== Saccharomyces cerevisiae Vacuolar protein-sorting-associated protein 25 (VPS25) ==

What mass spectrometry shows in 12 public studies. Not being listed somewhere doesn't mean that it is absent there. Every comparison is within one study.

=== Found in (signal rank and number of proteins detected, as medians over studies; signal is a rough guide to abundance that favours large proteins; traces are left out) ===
  colonies  #1400 of 2500 (1 study)
  cultured cells  #2800 of 4200 (10 studies, middle half 2400 to 2900)

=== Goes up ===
  clarified lysate of Saccharomyces cerevisiae BY4742 cells from log-phase culture; desiccated and rehydrated soluble fraction vs total lysate: 1.5-fold (n=3)